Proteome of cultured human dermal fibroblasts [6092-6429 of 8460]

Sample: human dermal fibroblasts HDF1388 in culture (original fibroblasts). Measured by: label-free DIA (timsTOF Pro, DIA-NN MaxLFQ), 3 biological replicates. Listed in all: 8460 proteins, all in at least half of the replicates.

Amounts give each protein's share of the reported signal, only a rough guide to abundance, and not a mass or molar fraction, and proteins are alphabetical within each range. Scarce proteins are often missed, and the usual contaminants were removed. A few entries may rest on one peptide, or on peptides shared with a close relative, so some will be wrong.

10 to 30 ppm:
- A4GALT Lactosylceramide 4-alpha-galactosyltransferase
- ABCC5 ATP-binding cassette sub-family C member 5
- ABL1 Tyrosine-protein kinase ABL1
- ACAP3 Arf-GAP with coiled-coil, ANK repeat and PH domain-containing protein 3
- ACVRL1 Activin receptor type-1-like
- ADAM33 Disintegrin and metalloproteinase domain-containing protein 33
- ADGB Androglobin
- ALDH1A3 Retinaldehyde dehydrogenase 3
- ALKBH3 Alpha-ketoglutarate-dependent dioxygenase alkB homolog 3
- ANK1 Ankyrin-1
- ANKRD44 Serine/threonine-protein phosphatase 6 regulatory ankyrin repeat subunit B
- ANKRD50 Ankyrin repeat domain-containing protein 50
- AP5S1 AP-5 complex subunit sigma-1
- APOBEC3B DNA dC->dU-editing enzyme APOBEC-3B
- AQP1 Aquaporin-1
- ARNT Aryl hydrocarbon receptor nuclear translocator
- ARVCF Splicing regulator ARVCF
- AS3MT Arsenite methyltransferase
- ASB6 Ankyrin repeat and SOCS box protein 6
- B4GAT1 Beta-1,4-glucuronyltransferase 1
- BACH1 Transcription regulator protein BACH1
- BLTP2 Bridge-like lipid transfer protein family member 2
- BLTP3A Bridge-like lipid transfer protein family member 3A
- BOD1 Biorientation of chromosomes in cell division protein 1
- BORCS8 BLOC-1-related complex subunit 8
- BRI3BP BRI3-binding protein
- BUD13 BUD13 homolog
- C1RL Complement C1r subcomponent-like protein
- C6orf89 Bombesin receptor-activated protein C6orf89
- CAMKMT Calmodulin-lysine N-methyltransferase
- CASP2 Caspase-2
- CBLB E3 ubiquitin-protein ligase CBL-B
- CCDC117 Coiled-coil domain-containing protein 117
- CCDC12 Coiled-coil domain-containing protein 12
- CCDC160 Coiled-coil domain-containing protein 160
- CCDC26 Putative coiled-coil domain-containing protein 26
- CCDC30 Coiled-coil domain-containing protein 30
- CCDC42 Coiled-coil domain-containing protein 42
- CCDC59 Thyroid transcription factor 1-associated protein 26
- CCDC97 Coiled-coil domain-containing protein 97
- CD74 HLA class II histocompatibility antigen gamma chain
- CDK13 Cyclin-dependent kinase 13
- CDKN2AIPNL CDKN2AIP N-terminal-like protein
- CDYL Chromodomain Y-like protein
- CENPF Centromere protein F
- CEP97 Centrosomal protein of 97 kDa
- CFAP410 Cilia- and flagella-associated protein 410
- CFAP74 Cilia- and flagella-associated protein 74
- CHAF1B Chromatin assembly factor 1 subunit B
- CHKA Choline kinase alpha
- CLEC11A C-type lectin domain family 11 member A
- CLEC16A Protein CLEC16A
- CLN8 Protein CLN8
- CMTM4 CKLF-like MARVEL transmembrane domain-containing protein 4
- CNIH4 Protein cornichon homolog 4
- COL10A1 Collagen alpha-1(X) chain
- COQ9 Ubiquinone biosynthesis protein COQ9, mitochondrial
- CREB3L1 Cyclic AMP-responsive element-binding protein 3-like protein 1
- CRLF1 Cytokine receptor-like factor 1
- CWC15 Spliceosome-associated protein CWC15 homolog
- D2HGDH D-2-hydroxyglutarate dehydrogenase, mitochondrial
- DDX19B ATP-dependent RNA helicase DDX19B
- DENND6A Protein DENND6A
- DESI1 Desumoylating isopeptidase 1
- DFFB DNA fragmentation factor subunit beta
- DHRS11 Dehydrogenase/reductase SDR family member 11
- DHTKD1 2-oxoadipate dehydrogenase complex component E1
- DIAPH1 Protein diaphanous homolog 1
- DIP2C Disco-interacting protein 2 homolog C
- DIS3L DIS3-like exonuclease 1
- DMPK Myotonin-protein kinase
- DPY19L4 Probable C-mannosyltransferase DPY19L4
- DSCAM Cell adhesion molecule DSCAM
- DSE Dermatan-sulfate epimerase
- DTWD1 tRNA-uridine aminocarboxypropyltransferase 1
- DUSP22 Dual specificity protein phosphatase 22
- DVL3 Segment polarity protein dishevelled homolog DVL-3
- ECD Protein ecdysoneless homolog
- EDRF1 Erythroid differentiation-related factor 1
- EEF1AKMT1 EEF1A lysine methyltransferase 1
- EFS Embryonal Fyn-associated substrate
- EIF1AD Probable RNA-binding protein EIF1AD
- EIF2B4 Translation initiation factor eIF2B subunit delta
- EMC10 ER membrane protein complex subunit 10
- ENGASE Cytosolic endo-beta-N-acetylglucosaminidase
- ERF ETS domain-containing transcription factor ERF
- EVI5L EVI5-like protein
- EXD2 Exonuclease 3'-5' domain-containing protein 2
- FAM110B Protein FAM110B
- FAM53C Protein FAM53C
- FAT1 Protocadherin Fat 1
- FBXO21 F-box only protein 21
- FBXO34 F-box only protein 34
- FBXO38 F-box only protein 38
- FBXO6 F-box only protein 6
- FEM1C Protein fem-1 homolog C
- FICD Protein adenylyltransferase FICD
- FKBP5 Peptidyl-prolyl cis-trans isomerase FKBP5
- FNBP4 Formin-binding protein 4
- FUCA2 Plasma alpha-L-fucosidase
- FXN Frataxin, mitochondrial
- FZR1 Fizzy-related protein homolog
- GABPB1 GA-binding protein subunit beta-1
- GALNT10 Polypeptide N-acetylgalactosaminyltransferase 10
- GALNT12 Polypeptide N-acetylgalactosaminyltransferase 12
- GAS2L1 GAS2-like protein 1
- GEMIN7 Gem-associated protein 7
- GGT7 Glutathione hydrolase 7
- GINM1 Glycoprotein integral membrane protein 1
- GLRX2 Glutaredoxin-2, mitochondrial
- GPATCH11 G patch domain-containing protein 11
- GPATCH8 G patch domain-containing protein 8
- GPCPD1 Glycerophosphocholine phosphodiesterase GPCPD1
- GPT2 Alanine aminotransferase 2
- GTF2E2 Transcription initiation factor IIE subunit beta
- GTPBP10 GTP-binding protein 10
- GTPBP6 Putative GTP-binding protein 6
- GXYLT1 Glucoside xylosyltransferase 1
- HARBI1 Putative nuclease HARBI1
- HDGFL3 Hepatoma-derived growth factor-related protein 3
- HEATR5B HEAT repeat-containing protein 5B
- HECA Headcase protein homolog
- HERC2 E3 ubiquitin-protein ligase HERC2
- HERC3 Probable E3 ubiquitin-protein ligase HERC3
- HIVEP2 Transcription factor HIVEP2
- HSD17B8 (3R)-3-hydroxyacyl-CoA dehydrogenase
- HSPB3 Heat shock protein beta-3
- HUS1 Checkpoint protein HUS1
- IFIT2 Interferon-induced protein with tetratricopeptide repeats 2
- IFITM1 Interferon-induced transmembrane protein 1
- IFRD2 Interferon-related developmental regulator 2
- IFT52 Intraflagellar transport protein 52 homolog
- IFT81 Intraflagellar transport protein 81 homolog
- INIP SOSS complex subunit C
- INTS7 Integrator complex subunit 7
- IP6K1 Inositol hexakisphosphate kinase 1
- IPMK Inositol polyphosphate multikinase
- IREB2 Iron-responsive element-binding protein 2
- ISCA1 Iron-sulfur cluster assembly 1 homolog, mitochondrial
- ISG20L2 Interferon-stimulated 20 kDa exonuclease-like 2
- JAG1 Protein jagged-1
- KBTBD2 Kelch repeat and BTB domain-containing protein 2
- KCNJ8 ATP-sensitive inward rectifier potassium channel 8
- KIF11 Kinesin-like protein KIF11
- KLHDC2 Kelch domain-containing protein 2
- KPTN KICSTOR complex protein kaptin
- KRI1 Protein KRI1 homolog
- L2HGDH L-2-hydroxyglutarate dehydrogenase, mitochondrial
- LACC1 Purine nucleoside phosphorylase LACC1
- LAGE3 EKC/KEOPS complex subunit LAGE3
- LEMD1 LEM domain-containing protein 1
- LIN7B Protein lin-7 homolog B
- LRIG3 Leucine-rich repeats and immunoglobulin-like domains protein 3
- MACROD2 ADP-ribose glycohydrolase MACROD2
- MAP3K3 Mitogen-activated protein kinase kinase kinase 3
- MDC1 Mediator of DNA damage checkpoint protein 1
- MED11 Mediator of RNA polymerase II transcription subunit 11
- MED17 Mediator of RNA polymerase II transcription subunit 17
- METTL14 N(6)-adenosine-methyltransferase non-catalytic subunit METTL14
- METTL5 rRNA N(6)-adenosine-methyltransferase METTL5
- MIDEAS Mitotic deacetylase-associated SANT domain protein
- MINDY1 Ubiquitin carboxyl-terminal hydrolase MINDY-1
- MLKL Mixed lineage kinase domain-like protein
- MMTAG2 Multiple myeloma tumor-associated protein 2
- MPC1 Mitochondrial pyruvate carrier 1
- MRM3 rRNA methyltransferase 3, mitochondrial
- MSANTD2 Myb/SANT-like DNA-binding domain-containing protein 2
- MSH3 DNA mismatch repair protein Msh3
- MT-CYB Cytochrome b
- MT-ND6 NADH-ubiquinone oxidoreductase chain 6
- MTIF3 Translation initiation factor IF-3, mitochondrial
- MTMR3 Phosphatidylinositol-3,5-bisphosphate 3-phosphatase MTMR3
- MYO9A Unconventional myosin-IXa
- NAAA N-acylethanolamine-hydrolyzing acid amidase
- NACA4P Putative nascent polypeptide-associated complex subunit alpha-like protein
- NALCN Sodium leak channel NALCN
- NAP1L5 Nucleosome assembly protein 1-like 5
- NDC1 Nucleoporin NDC1
- NEDD4L E3 ubiquitin-protein ligase NEDD4-like
- NEK4 Serine/threonine-protein kinase Nek4
- NKRF NF-kappa-B-repressing factor
- NME6 Nucleoside diphosphate kinase 6
- NOM1 Nucleolar MIF4G domain-containing protein 1
- NOP10 H/ACA ribonucleoprotein complex subunit 3
- NSD2 Histone-lysine N-methyltransferase NSD2
- OLFML3 Olfactomedin-like protein 3
- OMA1 Metalloendopeptidase OMA1, mitochondrial
- ORC2 Origin recognition complex subunit 2
- OTUD6B Deubiquitinase OTUD6B
- PAG1 Phosphoprotein associated with glycosphingolipid-enriched microdomains 1
- PAIP1 Polyadenylate-binding protein-interacting protein 1
- PALM Paralemmin-1
- PAMR1 Inactive serine protease PAMR1
- PAPPA Pappalysin-1
- PAQR7 Membrane progestin receptor alpha
- PARS2 Probable proline--tRNA ligase, mitochondrial
- PCIF1 mRNA (2'-O-methyladenosine-N(6)-)-methyltransferase
- PDE1A Dual specificity calcium/calmodulin-dependent 3',5'-cyclic nucleotide phosphodiesterase 1A
- PDF Peptide deformylase, mitochondrial
- PEX1 Peroxisomal ATPase PEX1
- PFKFB2 6-phosphofructo-2-kinase/fructose-2,6-bisphosphatase 2
- PHACTR4 Phosphatase and actin regulator 4
- PHAF1 Phagosome assembly factor 1
- PHC3 Polyhomeotic-like protein 3
- PHF3 PHD finger protein 3
- PHRF1 PHD and RING finger domain-containing protein 1
- PIGA Phosphatidylinositol N-acetylglucosaminyltransferase subunit A
- PITPNC1 Cytoplasmic phosphatidylinositol transfer protein 1
- PLEKHG4 Puratrophin-1
- POLR3C DNA-directed RNA polymerase III subunit RPC3
- POMK Protein O-mannose kinase
- POU2F2 POU domain, class 2, transcription factor 2
- PPM1K Protein phosphatase Mn(2+)-dependent 1K
- PRG4 Proteoglycan 4
- PRMT6 Protein arginine N-methyltransferase 6
- PRPF39 Pre-mRNA-processing factor 39
- PRR11 Proline-rich protein 11
- PTGDS Prostaglandin-H2 D-isomerase
- PTPN2 Tyrosine-protein phosphatase non-receptor type 2
- PYGO2 Pygopus homolog 2
- R3HDM2 R3H domain-containing protein 2
- RASSF1 Ras association domain-containing protein 1
- RBMS3 RNA-binding motif, single-stranded-interacting protein 3
- RCBTB1 RCC1 and BTB domain-containing protein 1
- RFTN2 Raftlin-2
- RGS19 Regulator of G-protein signaling 19
- RHOQ Rho-related GTP-binding protein RhoQ
- RMND5A E3 ubiquitin-protein transferase RMND5A
- RNASEH2A Ribonuclease H2 subunit A
- RNF115 E3 ubiquitin-protein ligase RNF115
- RNF121 E3 ubiquitin ligase RNF121
- RNF133 E3 ubiquitin-protein ligase RNF133
- RNF169 E3 ubiquitin-protein ligase RNF169
- RNF2 E3 ubiquitin-protein ligase RING2
- RNF41 E3 ubiquitin-protein ligase NRDP1
- RPP14 Ribonuclease P protein subunit p14
- RYBP RING1 and YY1-binding protein
- SAC3D1 SAC3 domain-containing protein 1
- SAMD9L Sterile alpha motif domain-containing protein 9-like
- SAMTOR S-adenosylmethionine sensor upstream of mTORC1
- SAP130 Histone deacetylase complex subunit SAP130
- SAT2 Thialysine N-epsilon-acetyltransferase
- SCAF1 Splicing factor, arginine/serine-rich 19
- SCAP Sterol regulatory element-binding protein cleavage-activating protein
- SDC3 Syndecan-3
- SDCCAG8 Serologically defined colon cancer antigen 8
- SEC14L2 SEC14-like protein 2
- SECTM1 Secreted and transmembrane protein 1
- SENP1 Sentrin-specific protease 1
- SEPHS2 Selenide, water dikinase 2
- SEPTIN14 Septin-14
- SGF29 SAGA-associated factor 29
- SGSM2 Small G protein signaling modulator 2
- SHOC1 Protein shortage in chiasmata 1 ortholog
- SIN3A Paired amphipathic helix protein Sin3a
- SKI Ski oncogene
- SLC18B1 MFS-type transporter SLC18B1
- SLC26A11 Sodium-independent sulfate anion transporter
- SLC26A2 Sulfate transporter
- SLC35B1 Solute carrier family 35 member B1
- SLC35F6 Solute carrier family 35 member F6
- SLC38A5 Sodium-coupled neutral amino acid transporter 5
- SLC39A14 Metal cation symporter ZIP14
- SLC39A6 Zinc transporter ZIP6
- SLC7A6 Y+L amino acid transporter 2
- SMAD2 Mothers against decapentaplegic homolog 2
- SNX16 Sorting nexin-16
- SORT1 Sortilin
- SPC24 Kinetochore protein Spc24
- SPOCK1 Testican-1
- SRFBP1 Serum response factor-binding protein 1
- STAMBPL1 AMSH-like protease
- STARD10 START domain-containing protein 10
- STK40 Serine/threonine-protein kinase 40
- STOML1 Stomatin-like protein 1
- STX16 Syntaxin-16
- STYX Serine/threonine/tyrosine-interacting protein
- SYNRG Synergin gamma
- TAF10 Transcription initiation factor TFIID subunit 10
- TAF4 Transcription initiation factor TFIID subunit 4
- TAF8 Transcription initiation factor TFIID subunit 8
- TAOK2 Serine/threonine-protein kinase TAO2
- TBX15 T-box transcription factor TBX15
- TCAF2 TRPM8 channel-associated factor 2
- TCF12 Transcription factor 12
- TDRD12 Putative ATP-dependent RNA helicase TDRD12
- TENT5A Terminal nucleotidyltransferase 5A
- TERF2IP Telomeric repeat-binding factor 2-interacting protein 1
- TERT Telomerase reverse transcriptase
- TES Testin
- TEX26 Testis-expressed protein 26
- TIMM10B Mitochondrial import inner membrane translocase subunit Tim10 B
- TLCD1 TLC domain-containing protein 1
- TLE5 TLE family member 5
- TMEM260 Protein O-mannosyl-transferase TMEM260
- TMUB2 Transmembrane and ubiquitin-like domain-containing protein 2
- TNIK TRAF2 and NCK-interacting protein kinase
- TONSL Tonsoku-like protein
- TPX2 Targeting protein for Xklp2
- TRAF3 TNF receptor-associated factor 3
- TRAF7 E3 ubiquitin-protein ligase TRAF7
- TRAPPC5 Trafficking protein particle complex subunit 5
- TRIM27 Zinc finger protein RFP
- TRIM46 Tripartite motif-containing protein 46
- TRPM2 Transient receptor potential cation channel subfamily M member 2
- TRPM7 Transient receptor potential cation channel subfamily M member 7
- TSPAN10 Tetraspanin-10
- TSPAN2 Tetraspanin-2
- TSPAN9 Tetraspanin-9
- TTC5 Tetratricopeptide repeat protein 5
- TUB Tubby protein homolog
- TUBGCP5 Gamma-tubulin complex component 5
- TYW5 tRNA wybutosine-synthesizing protein 5
- UHRF2 E3 ubiquitin-protein ligase UHRF2
- ULBP3 UL16-binding protein 3
- UNC93B1 Protein unc-93 homolog B1
- UNG Uracil-DNA glycosylase
- USP13 Ubiquitin carboxyl-terminal hydrolase 13
- USP34 Ubiquitin carboxyl-terminal hydrolase 34
- UTP11 Probable U3 small nucleolar RNA-associated protein 11
- VAMP4 Vesicle-associated membrane protein 4
- VPS13A Intermembrane lipid transfer protein VPS13A
- VPS13D Intermembrane lipid transfer protein VPS13D
- WAC WW domain-containing adapter protein with coiled-coil
- WDTC1 WD and tetratricopeptide repeats protein 1
- WNT5A Protein Wnt-5a
- ZBTB47 Zinc finger and BTB domain-containing protein 47
- ZFP1 Zinc finger protein 1 homolog
- ZFP91 E3 ubiquitin-protein ligase ZFP91
- ZFYVE9 Zinc finger FYVE domain-containing protein 9
- ZMYM6 Zinc finger MYM-type protein 6
- ZMYND8 MYND-type zinc finger-containing chromatin reader ZMYND8
- ZNF148 Zinc finger protein 148
- ZNF281 Zinc finger protein 281
- ZNF318 Zinc finger protein 318
- ZNF579 Zinc finger protein 579
- ZNF687 Zinc finger protein 687
- ZP4 Zona pellucida sperm-binding protein 4